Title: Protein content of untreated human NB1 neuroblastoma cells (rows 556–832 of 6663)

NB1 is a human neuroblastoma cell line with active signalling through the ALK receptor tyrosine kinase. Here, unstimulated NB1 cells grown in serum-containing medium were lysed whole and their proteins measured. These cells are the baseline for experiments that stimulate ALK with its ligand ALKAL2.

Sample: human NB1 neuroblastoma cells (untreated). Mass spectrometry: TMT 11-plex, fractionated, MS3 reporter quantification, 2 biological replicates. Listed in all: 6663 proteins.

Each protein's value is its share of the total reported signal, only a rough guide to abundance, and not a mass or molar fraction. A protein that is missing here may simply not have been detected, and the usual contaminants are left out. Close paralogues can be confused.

• TARS2, Threonine--tRNA ligase, mitochondrial: 0.038%
• IQGAP3, Ras GTPase-activating-like protein IQGAP3: 0.038%
• PSMC6, 26S proteasome regulatory subunit 10B: 0.038%
• MTA2, Metastasis-associated protein MTA2: 0.038%
• PHIP, PH-interacting protein: 0.038%
• ATP6V0A1, V-type proton ATPase 116 kDa subunit a 1: 0.038%
• SRP54, Signal recognition particle subunit SRP54: 0.038%
• MARS1, Methionine--tRNA ligase, cytoplasmic: 0.038%
• RPA1, Replication protein A 70 kDa DNA-binding subunit: 0.038%
• DDX6, Probable ATP-dependent RNA helicase DDX6: 0.038%
• NQO1, NAD(P)H dehydrogenase [quinone] 1: 0.037%
• SMCHD1, Structural maintenance of chromosomes flexible hinge domain-containing protein 1: 0.037%
• AP2M1, AP-2 complex subunit mu: 0.037%
• OLA1, Obg-like ATPase 1: 0.037%
• PFAS, Phosphoribosylformylglycinamidine synthase: 0.037%
• ACOX1, Peroxisomal acyl-coenzyme A oxidase 1: 0.037%
• HGS, Hepatocyte growth factor-regulated tyrosine kinase substrate: 0.037%
• SYNCRIP, Heterogeneous nuclear ribonucleoprotein Q: 0.037%
• SEPTIN7, Septin-7: 0.037%
• PLS3, Plastin-3: 0.037%
• MRPS22, Small ribosomal subunit protein mS22: 0.037%
• PAK2, Serine/threonine-protein kinase PAK 2: 0.037%
• FARSA, Phenylalanine--tRNA ligase alpha subunit: 0.037%
• KIF14, Kinesin-like protein KIF14: 0.037%
• CCDC88C, Protein Daple: 0.037%
• RFTN1, Raftlin: 0.037%
• CDC5L, Cell division cycle 5-like protein: 0.037%
• ANXA5, Annexin A5: 0.037%
• SUCLA2, Succinate--CoA ligase [ADP-forming] subunit beta, mitochondrial: 0.037%
• RPS10, Small ribosomal subunit protein eS10: 0.037%
• BCLAF1, Bcl-2-associated transcription factor 1: 0.037%
• HP1BP3, Heterochromatin protein 1-binding protein 3: 0.037%
• TJP2, Tight junction protein 2: 0.037%
• PRPF19, Pre-mRNA-processing factor 19: 0.037%
• OGDH, 2-oxoglutarate dehydrogenase complex component E1: 0.037%
• EIF5B, Eukaryotic translation initiation factor 5B: 0.037%
• RPS11, Small ribosomal subunit protein uS17: 0.036%
• PSMA7, Proteasome subunit alpha type-7: 0.036%
• CUL2, Cullin-2: 0.036%
• NUP214, Nuclear pore complex protein Nup214: 0.036%
• NAXE, NAD(P)H-hydrate epimerase: 0.036%
• PSMD12, 26S proteasome non-ATPase regulatory subunit 12: 0.036%
• MCM4, DNA replication licensing factor MCM4: 0.036%
• RANBP1, Ran-specific GTPase-activating protein: 0.036%
• NAA15, N-alpha-acetyltransferase 15, NatA auxiliary subunit: 0.036%
• RANGAP1, Ran GTPase-activating protein 1: 0.036%
• EIF3CL, Eukaryotic translation initiation factor 3 subunit C-like protein: 0.036%
• ATP1B1, Sodium/potassium-transporting ATPase subunit beta-1: 0.036%
• SLC3A2, Amino acid transporter heavy chain SLC3A2: 0.036%
• ADNP, Activity-dependent neuroprotector homeobox protein: 0.036%
• CRABP1, Cellular retinoic acid-binding protein 1: 0.036%
• COPS2, COP9 signalosome complex subunit 2: 0.036%
• SYT1, Synaptotagmin-1: 0.036%
• SUGT1, Protein SGT1 homolog: 0.036%
• CFL1, Cofilin-1: 0.036%
• DDX42, ATP-dependent RNA helicase DDX42: 0.036%
• PDIA6, Protein disulfide-isomerase A6: 0.036%
• VAT1, Synaptic vesicle membrane protein VAT-1 homolog: 0.036%
• AMPD2, AMP deaminase 2: 0.036%
• ACTR3, Actin-related protein 3: 0.036%
• KDM1A, Lysine-specific histone demethylase 1A: 0.036%
• RAB14, Ras-related protein Rab-14: 0.036%
• TAF15, TATA-binding protein-associated factor 2N: 0.036%
• SLTM, SAFB-like transcription modulator: 0.036%
• CORO1C, Coronin-1C: 0.036%
• NDUFS2, NADH dehydrogenase [ubiquinone] iron-sulfur protein 2, mitochondrial: 0.036%
• PREP, Prolyl endopeptidase: 0.036%
• ATRX, Transcriptional regulator ATRX: 0.036%
• SUPT6H, Transcription elongation factor SPT6: 0.036%
• DIS3, Exosome complex exonuclease RRP44: 0.036%
• ZFR, Zinc finger RNA-binding protein: 0.036%
• DDX24, ATP-dependent RNA helicase DDX24: 0.036%
• SGTA, Small glutamine-rich tetratricopeptide repeat-containing protein alpha: 0.036%
• RSL1D1, Ribosomal L1 domain-containing protein 1: 0.036%
• TPM4, Tropomyosin alpha-4 chain: 0.036%
• OSBP, Oxysterol-binding protein 1: 0.035%
• ATM, Serine-protein kinase ATM: 0.035%
• BLMH, Bleomycin hydrolase: 0.035%
• GBA1, Lysosomal acid glucosylceramidase: 0.035%
• FEN1, Flap endonuclease 1: 0.035%
• DARS2, Aspartate--tRNA ligase, mitochondrial: 0.035%
• LMAN2, Vesicular integral-membrane protein VIP36: 0.035%
• HNRNPC, Heterogeneous nuclear ribonucleoproteins C1/C2: 0.035%
• AKR1B1, Aldo-keto reductase family 1 member B1: 0.035%
• ADD2, Beta-adducin: 0.035%
• SNX6, Sorting nexin-6: 0.035%
• CTSD, Cathepsin D: 0.035%
• SAFB, Scaffold attachment factor B1: 0.035%
• FKBP15, FK506-binding protein 15: 0.035%
• OTUB1, Ubiquitin thioesterase OTUB1: 0.035%
• NPLOC4, Nuclear protein localization protein 4 homolog: 0.035%
• BAG6, Large proline-rich protein BAG6: 0.035%
• CDC37, Hsp90 co-chaperone Cdc37: 0.035%
• RPS2, Small ribosomal subunit protein uS5: 0.035%
• HSD17B11, Estradiol 17-beta-dehydrogenase 11: 0.035%
• PSMC1, 26S proteasome regulatory subunit 4: 0.035%
• GLOD4, Glyoxalase domain-containing protein 4: 0.035%
• YWHAQ, 14-3-3 protein theta: 0.035%
• ZC3H11A, Zinc finger CCCH domain-containing protein 11A: 0.035%
• SYN1, Synapsin-1: 0.035%
• CUL4B, Cullin-4B: 0.035%
• PSME1, Proteasome activator complex subunit 1: 0.035%
• PUS7, Pseudouridylate synthase 7 homolog: 0.034%
• KIF2A, Kinesin-like protein KIF2A: 0.034%
• TMEM43, Transmembrane protein 43: 0.034%
• PHGDH, D-3-phosphoglycerate dehydrogenase: 0.034%
• MICAL3, [F-actin]-monooxygenase MICAL3: 0.034%
• PSMA6, Proteasome subunit alpha type-6: 0.034%
• SET, Protein SET: 0.034%
• ATP8A1, Phospholipid-transporting ATPase IA: 0.034%
• UGP2, UTP--glucose-1-phosphate uridylyltransferase: 0.034%
• PPP5C, Serine/threonine-protein phosphatase 5: 0.034%
• SUPT5H, Transcription elongation factor SPT5: 0.034%
• PPP1R7, Protein phosphatase 1 regulatory subunit 7: 0.034%
• ABCF1, ATP-binding cassette sub-family F member 1: 0.034%
• CLPX, ATP-dependent clpX-like chaperone, mitochondrial: 0.034%
• NUP210, Nuclear pore membrane glycoprotein 210: 0.034%
• STUB1, E3 ubiquitin-protein ligase CHIP: 0.034%
• SF3A3, Splicing factor 3A subunit 3: 0.034%
• RPL4, Large ribosomal subunit protein uL4: 0.034%
• LRBA, Lipopolysaccharide-responsive and beige-like anchor protein: 0.034%
• MTDH, Protein LYRIC: 0.034%
• USP8, Ubiquitin carboxyl-terminal hydrolase 8: 0.034%
• ADK, Adenosine kinase: 0.034%
• MDH1, Malate dehydrogenase, cytoplasmic: 0.034%
• PRDX5, Peroxiredoxin-5, mitochondrial: 0.034%
• PBXIP1, Pre-B-cell leukemia transcription factor-interacting protein 1: 0.033%
• DECR1, 2,4-dienoyl-CoA reductase [(3E)-enoyl-CoA-producing], mitochondrial: 0.033%
• DPYSL5, Dihydropyrimidinase-related protein 5: 0.033%
• CRACD, Capping protein-inhibiting regulator of actin dynamics: 0.033%
• NUP133, Nuclear pore complex protein Nup133: 0.033%
• SRSF2, Serine/arginine-rich splicing factor 2: 0.033%
• PSMC2, 26S proteasome regulatory subunit 7: 0.033%
• NUCB1, Nucleobindin-1: 0.033%
• RTRAF, RNA transcription, translation and transport factor protein: 0.033%
• RPL31, Large ribosomal subunit protein eL31: 0.033%
• HDGFL2, Hepatoma-derived growth factor-related protein 2: 0.033%
• TAGLN2, Transgelin-2: 0.033%
• RNF213, E3 ubiquitin-protein ligase RNF213: 0.033%
• CUL1, Cullin-1: 0.033%
• MYEF2, Myelin expression factor 2: 0.033%
• FLOT1, Flotillin-1: 0.033%
• TTLL12, Tubulin--tyrosine ligase-like protein 12: 0.033%
• ACTC1, Actin, alpha cardiac muscle 1: 0.033%
• WDR44, WD repeat-containing protein 44: 0.033%
• EIF3G, Eukaryotic translation initiation factor 3 subunit G: 0.033%
• MARCKS, Myristoylated alanine-rich C-kinase substrate: 0.033%
• AFG3L2, Mitochondrial inner membrane m-AAA protease component AFG3L2: 0.033%
• TMED2, Transmembrane emp24 domain-containing protein 2: 0.033%
• SCARB2, Lysosome membrane protein 2: 0.033%
• YLPM1, YLP motif-containing protein 1: 0.032%
• INF2, Inverted formin-2: 0.032%
• QDPR, Dihydropteridine reductase: 0.032%
• CNP, 2',3'-cyclic-nucleotide 3'-phosphodiesterase: 0.032%
• MAPT, Microtubule-associated protein tau: 0.032%
• ABCF2, ATP-binding cassette sub-family F member 2: 0.032%
• PIK3C2A, Phosphatidylinositol 4-phosphate 3-kinase C2 domain-containing subunit alpha: 0.032%
• SKIC2, Superkiller complex protein 2: 0.032%
• PNN, Pinin: 0.032%
• SCG2, Secretogranin-2: 0.032%
• RSF1, Remodeling and spacing factor 1: 0.032%
• NHLRC2, NHL repeat-containing protein 2: 0.032%
• XPNPEP1, Xaa-Pro aminopeptidase 1: 0.032%
• G6PD, Glucose-6-phosphate 1-dehydrogenase: 0.032%
• RUFY3, Protein RUFY3: 0.032%
• RPS6, Small ribosomal subunit protein eS6: 0.032%
• CACNA2D1, Voltage-dependent calcium channel subunit alpha-2/delta-1: 0.032%
• NOP2, 28S rRNA (cytosine(4447)-C(5))-methyltransferase: 0.032%
• MCMBP, Mini-chromosome maintenance complex-binding protein: 0.032%
• CCDC88A, Girdin: 0.032%
• EIF3E, Eukaryotic translation initiation factor 3 subunit E: 0.032%
• FARP1, FERM, ARHGEF and pleckstrin domain-containing protein 1: 0.032%
• SDHA, Succinate dehydrogenase [ubiquinone] flavoprotein subunit, mitochondrial: 0.032%
• NLN, Neurolysin, mitochondrial: 0.032%
• LSS, Lanosterol synthase: 0.032%
• RABGAP1, Rab GTPase-activating protein 1: 0.032%
• PEPD, Xaa-Pro dipeptidase: 0.032%
• NCOA7, Nuclear receptor coactivator 7: 0.032%
• GSTO1, Glutathione S-transferase omega-1: 0.032%
• SPART, Spartin: 0.032%
• RPL12, Large ribosomal subunit protein uL11: 0.032%
• AHCTF1, Protein ELYS: 0.032%
• UCHL5, Ubiquitin carboxyl-terminal hydrolase isozyme L5: 0.032%
• RPS15A, Small ribosomal subunit protein uS8: 0.032%
• PFN2, Profilin-2: 0.032%
• PRRC2B, Protein PRRC2B: 0.032%
• SCRIB, Protein scribble homolog: 0.032%
• RABL6, Rab-like protein 6: 0.032%
• IRGQ, Immunity-related GTPase family Q protein: 0.031%
• RABGGTA, Geranylgeranyl transferase type-2 subunit alpha: 0.031%
• ALDH2, Aldehyde dehydrogenase, mitochondrial: 0.031%
• RNF40, E3 ubiquitin-protein ligase BRE1B: 0.031%
• ILF2, Interleukin enhancer-binding factor 2: 0.031%
• RAN, GTP-binding nuclear protein Ran: 0.031%
• PALS2, Protein PALS2: 0.031%
• RPL10A, Large ribosomal subunit protein uL1: 0.031%
• EGFR, Epidermal growth factor receptor: 0.031%
• PCK2, Phosphoenolpyruvate carboxykinase [GTP], mitochondrial: 0.031%
• ALDOC, Fructose-bisphosphate aldolase C: 0.031%
• LARS2, Leucine--tRNA ligase, mitochondrial: 0.031%
• PGM1, Phosphoglucomutase-1: 0.031%
• STT3A, Dolichyl-diphosphooligosaccharide--protein glycosyltransferase subunit STT3A: 0.031%
• UBTF, Nucleolar transcription factor 1: 0.031%
• DNM2, Dynamin-2: 0.031%
• ATP6V1H, V-type proton ATPase subunit H: 0.031%
• POLRMT, DNA-directed RNA polymerase, mitochondrial: 0.031%
• MCCC2, Methylcrotonoyl-CoA carboxylase beta chain, mitochondrial: 0.031%
• COPG2, Coatomer subunit gamma-2: 0.031%
• HPCAL1, Hippocalcin-like protein 1: 0.031%
• KIF21A, Kinesin-like protein KIF21A: 0.031%
• RBM14, RNA-binding protein 14: 0.031%
• NUP107, Nuclear pore complex protein Nup107: 0.031%
• FKBP7, Peptidyl-prolyl cis-trans isomerase FKBP7: 0.031%
• NUP153, Nuclear pore complex protein Nup153: 0.031%
• HERC2, E3 ubiquitin-protein ligase HERC2: 0.031%
• RPL23, Large ribosomal subunit protein uL14: 0.031%
• TBCE, Tubulin-specific chaperone E: 0.031%
• CLINT1, Clathrin interactor 1: 0.031%
• NAT10, RNA cytidine acetyltransferase: 0.031%
• CPSF7, Cleavage and polyadenylation specificity factor subunit 7: 0.031%
• SUB1, Activated RNA polymerase II transcriptional coactivator p15: 0.031%
• RPS13, Small ribosomal subunit protein uS15: 0.031%
• DYNLL1, Dynein light chain 1, cytoplasmic: 0.031%
• CLPB, Mitochondrial disaggregase: 0.031%
• DYNC1LI1, Cytoplasmic dynein 1 light intermediate chain 1: 0.031%
• RFC1, Replication factor C subunit 1: 0.031%
• DNAJC9, DnaJ homolog subfamily C member 9: 0.031%
• ELAC2, Zinc phosphodiesterase ELAC protein 2: 0.031%
• CLTA, Clathrin light chain A: 0.031%
• SRSF9, Serine/arginine-rich splicing factor 9: 0.031%
• SORD, Sorbitol dehydrogenase: 0.031%
• RTF1, RNA polymerase-associated protein RTF1 homolog: 0.03%
• STXBP1, Syntaxin-binding protein 1: 0.03%
• NSFL1C, NSFL1 cofactor p47: 0.03%
• VBP1, Prefoldin subunit 3: 0.03%
• RAB3GAP1, Rab3 GTPase-activating protein catalytic subunit: 0.03%
• CDK1, Cyclin-dependent kinase 1: 0.03%
• NCAPD2, Condensin complex subunit 1: 0.03%
• ENO2, Gamma-enolase: 0.03%
• CCDC22, Coiled-coil domain-containing protein 22: 0.03%
• RBM28, RNA-binding protein 28: 0.03%
• METTL13, eEF1A lysine and N-terminal methyltransferase: 0.03%
• APMAP, Adipocyte plasma membrane-associated protein: 0.03%
• ABCE1, ATP-binding cassette sub-family E member 1: 0.03%
• RANBP6, Ran-binding protein 6: 0.03%
• POLR3A, DNA-directed RNA polymerase III subunit RPC1: 0.03%
• NAA10, N-alpha-acetyltransferase 10: 0.03%
• RB1, Retinoblastoma-associated protein: 0.03%
• GLRX3, Glutaredoxin-3: 0.03%
• LARP7, La-related protein 7: 0.03%
• ATXN10, Ataxin-10: 0.03%
• PTCD3, Small ribosomal subunit protein mS39: 0.03%
• ATP5PB, ATP synthase peripheral stalk subunit b, mitochondrial: 0.03%
• EIF2S1, Eukaryotic translation initiation factor 2 subunit 1: 0.03%
• SEC23A, Protein transport protein Sec23A: 0.03%
• STOML2, Stomatin-like protein 2, mitochondrial: 0.03%
• ARHGAP35, Rho GTPase-activating protein 35: 0.03%
• LAMB1, Laminin subunit beta-1: 0.03%
• AP3M1, AP-3 complex subunit mu-1: 0.03%
• GOT1, Aspartate aminotransferase, cytoplasmic: 0.03%
• MAT2A, S-adenosylmethionine synthase isoform type-2: 0.03%
• CALD1, Caldesmon: 0.03%
• WARS1, Tryptophan--tRNA ligase, cytoplasmic: 0.03%
• RPL7A, Large ribosomal subunit protein eL8: 0.03%
• THRAP3, Thyroid hormone receptor-associated protein 3: 0.03%
• TRMT1L, tRNA (guanine(27)-N(2))-dimethyltransferase: 0.03%
• DYNC1I2, Cytoplasmic dynein 1 intermediate chain 2: 0.03%
• STAT1, Signal transducer and activator of transcription 1-alpha/beta: 0.03%
• WAPL, Wings apart-like protein homolog: 0.03%
• CYFIP1, Cytoplasmic FMR1-interacting protein 1: 0.03%
• EIF5A, Eukaryotic translation initiation factor 5A-1: 0.029%
• RPS21, Small ribosomal subunit protein eS21: 0.029%
• HM13, Signal peptide peptidase: 0.029%
• NBAS, NBAS subunit of NRZ tethering complex: 0.029%
• ZMYND8, MYND-type zinc finger-containing chromatin reader ZMYND8: 0.029%
• RRP12, RRP12-like protein: 0.029%
• WASHC5, WASH complex subunit 5: 0.029%